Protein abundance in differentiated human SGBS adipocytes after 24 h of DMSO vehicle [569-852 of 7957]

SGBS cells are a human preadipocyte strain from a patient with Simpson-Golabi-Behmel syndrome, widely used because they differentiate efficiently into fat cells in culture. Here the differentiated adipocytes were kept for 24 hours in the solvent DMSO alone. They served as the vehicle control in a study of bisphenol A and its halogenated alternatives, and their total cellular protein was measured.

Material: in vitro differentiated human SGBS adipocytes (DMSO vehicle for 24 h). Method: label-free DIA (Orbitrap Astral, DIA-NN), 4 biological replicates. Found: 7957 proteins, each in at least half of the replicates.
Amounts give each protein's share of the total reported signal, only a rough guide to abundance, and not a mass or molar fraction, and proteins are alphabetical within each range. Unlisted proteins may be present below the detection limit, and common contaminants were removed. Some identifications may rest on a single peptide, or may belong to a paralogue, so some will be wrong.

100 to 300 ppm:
Alanine--tRNA ligase, cytoplasmic (AARS1) [P49588]; Acyl-coenzyme A thioesterase 13 (ACOT13) [Q9NPJ3]; Fatty acid CoA ligase Acsl3 (ACSL3) [O95573]; Alpha-centractin (ACTR1A) [P61163]; Adiponectin (ADIPOQ) [Q15848]; Adenosylhomocysteinase (AHCY) [P23526]; Aminoacyl tRNA synthase complex-interacting multifunctional protein 1 (AIMP1) [Q12904]; Adenylate kinase 2, mitochondrial (AK2) [P54819]; Aldo-keto reductase family 1 member A1 (AKR1A1) [P14550]; Delta-1-pyrroline-5-carboxylate dehydrogenase, mitochondrial (ALDH4A1) [P30038]; Ankyrin repeat and LEM domain-containing protein 2 (ANKLE2) [Q86XL3]; Aminopeptidase N (ANPEP) [P15144]; AP-1 complex subunit beta-1 (AP1B1) [Q10567]; AP-2 complex subunit alpha-1 (AP2A1) [O95782]; Acylamino-acid-releasing enzyme (APEH) [P13798]; Apolipoprotein L2 (APOL2) [Q9BQE5].
Adenine phosphoribosyltransferase (APRT) [P07741]; Coatomer subunit delta (ARCN1) [P48444]; Rho guanine nucleotide exchange factor 19 (ARHGEF19) [Q8IW93]; ADP-ribosylation factor-like protein 8B (ARL8B) [Q9NVJ2]; Actin-related protein 2/3 complex subunit 1B (ARPC1B) [O15143]; Actin-related protein 2/3 complex subunit 2 (ARPC2) [O15144]; Actin-related protein 2/3 complex subunit 3 (ARPC3) [O15145]; Actin-related protein 2/3 complex subunit 5 (ARPC5) [O15511]; Outer mitochondrial transmembrane helix translocase (ATAD1) [Q8NBU5]; Bifunctional purine biosynthesis protein ATIC (ATIC) [P31939]; Atlastin-3 (ATL3) [Q6DD88]; Sarcoplasmic/endoplasmic reticulum calcium ATPase 2 (ATP2A2) [P16615]; Plasma membrane calcium-transporting ATPase 4 (ATP2B4) [P23634]; ATP synthase F(0) complex subunit e, mitochondrial (ATP5ME) [P56385]; V-type proton ATPase catalytic subunit A (ATP6V1A) [P38606]; V-type proton ATPase subunit E 1 (ATP6V1E1) [P36543].
Serine hydrolase BPHL (BPHL) [Q86WA6]; 3'(2'),5'-bisphosphate nucleotidase 1 (BPNT1) [O95861]; Complement component 1 Q subcomponent-binding protein, mitochondrial (C1QBP) [Q07021]; Carbonic anhydrase 5B, mitochondrial (CA5B) [Q9Y2D0]; Calcyclin-binding protein (CACYBP) [Q9HB71]; Cullin-associated NEDD8-dissociated protein 1 (CAND1) [Q86VP6]; Cysteine--tRNA ligase, cytoplasmic (CARS1) [P49589]; Caspase-1 (CASP1) [P29466]; Caveolin-2 (CAV2) [P51636]; CD81 antigen (CD81) [P60033]; MICOS complex subunit MIC19 (CHCHD3) [Q9NX63]; Creatine kinase U-type, mitochondrial (CKMT1A) [P12532]; Creatine kinase S-type, mitochondrial (CKMT2) [P17540]; Chloride intracellular channel protein 1 (CLIC1) [O00299]; Carboxymethylenebutenolidase homolog (CMBL) [Q96DG6]; Cytosolic non-specific dipeptidase (CNDP2) [Q96KP4].
Calponin-2 (CNN2) [Q99439]; Calponin-3 (CNN3) [Q15417]; CCR4-NOT transcription complex subunit 10 (CNOT10) [Q9H9A5]; 2',3'-cyclic-nucleotide 3'-phosphodiesterase (CNP) [P09543]; Collagen alpha-1(VI) chain (COL6A1) [P12109]; Collagen alpha-3(VI) chain (COL6A3) [P12111]; Procollagen galactosyltransferase 1 (COLGALT1) [Q8NBJ5]; Catechol O-methyltransferase (COMT) [P21964]; Coatomer subunit alpha (COPA) [P53621]; Coatomer subunit gamma-1 (COPG1) [Q9Y678]; Ubiquinone biosynthesis O-methyltransferase, mitochondrial (COQ3) [Q9NZJ6]; Cytochrome c oxidase subunit 7A2, mitochondrial (COX7A2) [P14406]; Carboxypeptidase M (CPM) [P14384]; Very large A-kinase anchor protein (CRYBG3) [Q68DQ2]; Quinone oxidoreductase (CRYZ) [Q08257]; Cystatin-B (CSTB) [P04080].
Aspartate--tRNA ligase, cytoplasmic (DARS1) [P14868]; Lipoamide acyltransferase component of branched-chain alpha-keto acid dehydrogenase complex, mitochondrial (DBT) [P11182]; Dynactin subunit 4 (DCTN4) [Q9UJW0]; L-xylulose reductase (DCXR) [Q7Z4W1]; Probable ATP-dependent RNA helicase DDX23 (DDX23) [Q9BUQ8]; Spliceosome RNA helicase DDX39B (DDX39B) [Q13838]; Probable ATP-dependent RNA helicase DDX46 (DDX46) [Q7L014]; Dedicator of cytokinesis protein 7 (DOCK7) [Q96N67]; Cytoplasmic dynein 1 heavy chain 1 (DYNC1H1) [Q14204]; Enoyl-CoA delta isomerase 2 (ECI2) [O75521]; Elongation factor 1-delta (EEF1D) [P29692]; Eukaryotic translation initiation factor 2 subunit 3 (EIF2S3) [P41091]; Eukaryotic translation initiation factor 4 gamma 1 (EIF4G1) [Q04637]; Band 4.1-like protein 2 (EPB41L2) [O43491]; Bifunctional glutamate/proline--tRNA ligase (EPRS1) [P07814]; Endoplasmic reticulum-Golgi intermediate compartment protein 1 (ERGIC1) [Q969X5].
Erlin-2 (ERLIN2) [O94905]; S-formylglutathione hydrolase (ESD) [P10768]; Extended synaptotagmin-1 (ESYT1) [Q9BSJ8]; Acyl-CoA (8-3)-desaturase (FADS1) [O60427]; Acyl-CoA 6-desaturase (FADS2) [O95864]; Fumarylacetoacetase (FAH) [P16930]; Constitutive coactivator of PPAR-gamma-like protein 1 (FAM120A) [Q9NZB2]; F-box/LRR-repeat protein 15 (FBXL15) [Q9H469]; F-box/WD repeat-containing protein 8 (FBXW8) [Q8N3Y1]; Fermitin family homolog 2 (FERMT2) [Q96AC1]; Peptidyl-prolyl cis-trans isomerase FKBP1A (FKBP1A) [P62942]; Peptidyl-prolyl cis-trans isomerase FKBP3 (FKBP3) [Q00688]; Peptidyl-prolyl cis-trans isomerase FKBP9 (FKBP9) [O95302]; Protein flightless-1 homolog (FLII) [Q13045]; Filamin-C (FLNC) [Q14315]; Fructosamine-3-kinase (FN3K) [Q9H479].
Ferritin light chain (FTL) [P02792]; Glycine--tRNA ligase (GARS1) [P41250]; Glutamine--fructose-6-phosphate aminotransferase [isomerizing] 1 (GFPT1) [Q06210]; Beta-galactosidase (GLB1) [P16278]; Guanine nucleotide-binding protein G(I)/G(S)/G(T) subunit beta-1 (GNB1) [P62873]; Guanine nucleotide-binding protein G(I)/G(S)/G(O) subunit gamma-12 (GNG12) [Q9UBI6]; Aspartate aminotransferase, cytoplasmic (GOT1) [P17174]; Aspartate aminotransferase, mitochondrial (GOT2) [P00505]; Glutathione S-transferase omega-1 (GSTO1) [P78417]; Histone H2AX (H2AX) [P16104]; Histone H2B type 1-J (H2BC11/H2BC21) [P06899]; Very-long-chain (3R)-3-hydroxyacyl-CoA dehydratase 3 (HACD3) [Q9P035]; Hexokinase-1 (HK1) [P19367]; HLA class I histocompatibility antigen, A alpha chain (HLA-A) [P04439]; Heterogeneous nuclear ribonucleoprotein D0 (HNRNPD) [Q14103]; Heterogeneous nuclear ribonucleoprotein H (HNRNPH1) [P31943].
Heterogeneous nuclear ribonucleoprotein M (HNRNPM) [P52272]; Heterogeneous nuclear ribonucleoprotein U (HNRNPU) [Q00839]; BLOC-2 complex member HPS6 (HPS6) [Q86YV9]; Hypoxia up-regulated protein 1 (HYOU1) [Q9Y4L1]; Isoleucine--tRNA ligase, cytoplasmic (IARS1) [P41252]; Isoleucine--tRNA ligase, mitochondrial (IARS2) [Q9NSE4]; Isocitrate dehydrogenase [NAD] subunit alpha, mitochondrial (IDH3A) [P50213]; Scaffold protein ILK (ILK) [Q13418]; 2-hydroxyacyl-CoA lyase 2 (ILVBL) [A1L0T0]; Isochorismatase domain-containing protein 1 (ISOC1) [Q96CN7]; Isochorismatase domain-containing protein 2 (ISOC2) [Q96AB3]; E3 ubiquitin-protein ligase Itchy homolog (ITCH) [Q96J02]; Isovaleryl-CoA dehydrogenase, mitochondrial (IVD) [P26440]; ER lumen protein-retaining receptor 2 (KDELR2) [P33947]; Importin subunit beta-1 (KPNB1) [Q14974]; Keratin, type I cytoskeletal 18 (KRT18) [P05783].
Cytosol aminopeptidase (LAP3) [P28838]; Leucine--tRNA ligase, cytoplasmic (LARS1) [Q9P2J5]; LIM and senescent cell antigen-like-containing domain protein 1 (LIMS1) [P48059]; Vesicular integral-membrane protein VIP36 (LMAN2) [Q12907]; Lipoprotein lipase (LPL) [P06858]; Prolow-density lipoprotein receptor-related protein 1 (LRP1) [Q07954]; Alpha-2-macroglobulin receptor-associated protein (LRPAP1) [P30533]; Leucine-rich PPR motif-containing protein, mitochondrial (LRPPRC) [P42704]; Microtubule-associated protein 1B (MAP1B) [P46821]; Methylcrotonoyl-CoA carboxylase beta chain, mitochondrial (MCCC2) [Q9HCC0]; Mesoderm-specific transcript homolog protein (MEST) [Q5EB52]; Macrophage migration inhibitory factor (MIF) [P14174]; Methylmalonyl-CoA mutase, mitochondrial (MMUT) [P22033]; Mannosyl-oligosaccharide glucosidase (MOGS) [Q13724]; Mannose-P-dolichol utilization defect 1 protein (MPDU1) [O75352]; Mitochondrial amidoxime-reducing component 1 (MTARC1) [Q5VT66].
Myotubularin-related protein 9 (MTMR9) [Q96QG7]; Protein MTSS 2 (MTSS2) [Q765P7]; Major vault protein (MVP) [Q14764]; Myeloid-derived growth factor (MYDGF) [Q969H8]; Myosin regulatory light chain 12B (MYL12B/MYL12A) [O14950]; NBAS subunit of NRZ tethering complex (NBAS) [A2RRP1]; Nucleolin (NCL) [P19338]; BOS complex subunit NCLN (NCLN) [Q969V3]; NADH dehydrogenase [ubiquinone] 1 alpha subcomplex subunit 6 (NDUFA6) [P56556]; NADH dehydrogenase [ubiquinone] 1 alpha subcomplex assembly factor 4 (NDUFAF4) [Q9P032]; NADH dehydrogenase [ubiquinone] 1 beta subcomplex subunit 4 (NDUFB4) [O95168]; NADH-ubiquinone oxidoreductase 75 kDa subunit, mitochondrial (NDUFS1) [P28331]; NADH dehydrogenase [ubiquinone] iron-sulfur protein 2, mitochondrial (NDUFS2) [O75306]; NADH dehydrogenase [ubiquinone] iron-sulfur protein 3, mitochondrial (NDUFS3) [O75489]; NADH dehydrogenase [ubiquinone] iron-sulfur protein 4, mitochondrial (NDUFS4) [O43181]; NLR family member X1 (NLRX1) [Q86UT6].
BOS complex subunit NOMO1 (NOMO1) [Q15155]; Puromycin-sensitive aminopeptidase (NPEPPS) [P55786]; Nuclear pore complex protein Nup155 (NUP155) [O75694]; Oligosaccharyltransferase complex subunit OSTC (OSTC) [Q9NRP0]; Prolyl 4-hydroxylase subunit alpha-2 (P4HA2) [O15460]; Proliferation-associated protein 2G4 (PA2G4) [Q9UQ80]; Polyadenylate-binding protein 1 (PABPC1) [P11940]; Platelet-activating factor acetylhydrolase IB subunit beta (PAFAH1B1) [P43034]; Parkinson disease protein 7 (PARK7) [Q99497]; Protein mono-ADP-ribosyltransferase PARP4 (PARP4) [Q9UKK3]; Poly(rC)-binding protein 2 (PCBP2) [Q15366]; Phosphoenolpyruvate carboxykinase, cytosolic [GTP] (PCK1) [P35558]; Phosphoenolpyruvate carboxykinase [GTP], mitochondrial (PCK2) [Q16822]; Ethanolamine-phosphate cytidylyltransferase (PCYT2) [Q99447]; Programmed cell death 6-interacting protein (PDCD6IP) [Q8WUM4]; Pyruvate dehydrogenase protein X component, mitochondrial (PDHX) [O00330].
Protein disulfide-isomerase A4 (PDIA4) [P13667]; Phosphoacetylglucosamine mutase (PGM3) [O95394]; Membrane-associated progesterone receptor component 2 (PGRMC2) [O15173]; D-3-phosphoglycerate dehydrogenase (PHGDH) [O43175]; Presequence protease, mitochondrial (PITRM1) [Q5JRX3]; Plastin-3 (PLS3) [P13797]; Inorganic pyrophosphatase (PPA1) [Q15181]; Inorganic pyrophosphatase 2, mitochondrial (PPA2) [Q9H2U2]; Serine/threonine-protein phosphatase PP1-beta catalytic subunit (PPP1CB) [P62140]; Serine/threonine-protein phosphatase 4 regulatory subunit 3A (PPP4R3A) [Q6IN85]; Lysosomal Pro-X carboxypeptidase (PRCP) [P42785]; cAMP-dependent protein kinase catalytic subunit alpha (PRKACA) [P17612]; cAMP-dependent protein kinase type II-alpha regulatory subunit (PRKAR2A) [P13861]; Protein arginine N-methyltransferase 5 (PRMT5) [O14744]; Proteasome subunit alpha type-2 (PSMA2) [P25787]; Proteasome subunit alpha type-3 (PSMA3) [P25788].
Proteasome subunit beta type-2 (PSMB2) [P49721]; Proteasome subunit beta type-5 (PSMB5) [P28074]; 26S proteasome regulatory subunit 4 (PSMC1) [P62191]; 26S proteasome regulatory subunit 6B (PSMC4) [P43686]; 26S proteasome non-ATPase regulatory subunit 1 (PSMD1) [Q99460]; 26S proteasome non-ATPase regulatory subunit 10 (PSMD10) [O75832]; 26S proteasome non-ATPase regulatory subunit 11 (PSMD11) [O00231]; 26S proteasome non-ATPase regulatory subunit 12 (PSMD12) [O00232]; 26S proteasome non-ATPase regulatory subunit 13 (PSMD13) [Q9UNM6]; 26S proteasome non-ATPase regulatory subunit 3 (PSMD3) [O43242]; 26S proteasome non-ATPase regulatory subunit 6 (PSMD6) [Q15008]; Peptidyl-tRNA hydrolase 2, mitochondrial (PTRH2) [Q9Y3E5]; Glutamine--tRNA ligase (QARS1) [P47897]; Ras-related protein Rab-14 (RAB14) [P61106]; Ras-related protein Rab-18 (RAB18) [Q9NP72]; Ras-related protein Rab-6A (RAB6A) [P20340].
Ras-related protein Ral-B (RALB) [P11234]; Arginine--tRNA ligase, cytoplasmic (RARS1) [P54136]; Reticulocalbin-1 (RCN1) [Q15293]; Receptor expression-enhancing protein 5 (REEP5) [Q00765]; Rho-related GTP-binding protein RhoG (RHOG) [P84095]; Mitochondrial Rho GTPase 1 (RHOT1) [Q8IXI2]; Regulator of microtubule dynamics protein 1 (RMDN1) [Q96DB5]; Large ribosomal subunit protein uL16 (RPL10) [P27635]; Large ribosomal subunit protein eL20 (RPL18A) [Q02543]; Large ribosomal subunit protein eL33 (RPL35A) [P18077]; Large ribosomal subunit protein eL42 (RPL36A) [P83881]; Large ribosomal subunit protein eL43 (RPL37A) [P61513]; Large ribosomal subunit protein eL38 (RPL38) [P63173]; Small ribosomal subunit protein eS17 (RPS17) [P08708]; Ribosomal protein S6 kinase alpha-3 (RPS6KA3) [P51812]; Ras-related protein R-Ras (RRAS) [P10301].
Ras-related protein R-Ras2 (RRAS2) [P62070]; RNA polymerase I-specific transcription initiation factor RRN3 (RRN3) [Q9NYV6]; RNA-splicing ligase RtcB homolog (RTCB) [Q9Y3I0]; Protein S100-A10 (S100A10) [P60903]; Protein S100-A11 (S100A11) [P31949]; Protein S100-A6 (S100A6) [P06703]; Sorting and assembly machinery component 50 homolog (SAMM50) [Q9Y512]; Sec1 family domain-containing protein 2 (SCFD2) [Q8WU76]; Syntenin-1 (SDCBP) [O00560]; Succinate dehydrogenase [ubiquinone] iron-sulfur subunit, mitochondrial (SDHB) [P21912]; Succinate dehydrogenase cytochrome b560 subunit, mitochondrial (SDHC) [Q99643]; Protein transport protein Sec16A (SEC16A) [O15027]; Protein transport protein Sec31A (SEC31A) [O94979]; Protein transport protein Sec61 subunit alpha isoform 1 (SEC61A1) [P61619]; Protein transport protein Sec61 subunit beta (SEC61B) [P60468]; Translocation protein SEC62 (SEC62) [Q99442].
Methanethiol oxidase (SELENBP1) [Q13228]; Septin-7 (SEPTIN7) [Q16181]; SERPINE1 mRNA-binding protein 1 (SERBP1) [Q8NC51]; Splicing factor, proline- and glutamine-rich (SFPQ) [P23246]; Endophilin-B1 (SH3GLB1) [Q9Y371]; Mitochondrial glutamate carrier 2 (SLC25A18) [Q9H1K4]; Long-chain fatty acid transport protein 1 (SLC27A1) [Q6PCB7]; Solute carrier family 2, facilitated glucose transporter member 4 (SLC2A4) [P14672]; Sorting nexin-3 (SNX3) [O60493]; Signal peptidase complex subunit 2 (SPCS2) [Q15005]; Single-stranded DNA-binding protein, mitochondrial (SSBP1) [Q04837]; Translocon-associated protein subunit alpha (SSR1) [P43307]; Signal transducer and activator of transcription 5A (STAT5A) [P42229]; Activated RNA polymerase II transcriptional coactivator p15 (SUB1) [P53999]; Succinate--CoA ligase [ADP-forming] subunit beta, mitochondrial (SUCLA2) [Q9P2R7]; Sulfotransferase 1A1 (SULT1A1) [P50225].
TATA-binding protein-associated factor 2N (TAF15) [Q92804]; TBC1 domain family member 4 (TBC1D4) [O60343]; Tubulin-specific chaperone A (TBCA) [O75347]; Protein THEM6 (THEM6) [Q8WUY1]; Mitochondrial import inner membrane translocase subunit TIM44 (TIMM44) [O43615]; Mitochondrial import inner membrane translocase subunit TIM50 (TIMM50) [Q3ZCQ8]; TIP41-like protein (TIPRL) [O75663]; Talin-2 (TLN2) [Q9Y4G6]; Transmembrane emp24 domain-containing protein 7 (TMED7) [Q9Y3B3]; Transmembrane protein 43 (TMEM43) [Q9BTV4]; Mitochondrial import receptor subunit TOM40 homolog (TOMM40) [O96008]; Mitochondrial import receptor subunit TOM70 (TOMM70) [O94826]; Tropomyosin alpha-4 chain (TPM4) [P67936]; Tripeptidyl-peptidase 1 (TPP1) [O14773]; Trafficking protein particle complex subunit 6B (TRAPPC6B) [Q86SZ2]; Tetratricopeptide repeat protein 4 (TTC4) [O95801].
Ubiquitin-conjugating enzyme E2 N (UBE2N) [P61088]; Ubiquitin-conjugating enzyme E2 variant 2 (UBE2V2) [Q15819]; Ubiquitin-protein ligase E3A (UBE3A) [Q05086]; UDP-glucose:glycoprotein glucosyltransferase 1 (UGGT1) [Q9NYU2]; Cytochrome b-c1 complex subunit Rieske, mitochondrial (UQCRFS1) [P47985]; Cytochrome b-c1 complex subunit 8 (UQCRQ) [O14949]; Ubiquitin carboxyl-terminal hydrolase 5 (USP5) [P45974]; Vesicle-associated membrane protein-associated protein A (VAPA) [Q9P0L0]; Vacuolar protein sorting-associated protein 35 (VPS35) [Q96QK1]; Methylosome protein WDR77 (WDR77) [Q9BQA1]; Y-box-binding protein 1 (YBX1) [P67809]; Zyxin (ZYX) [Q15942].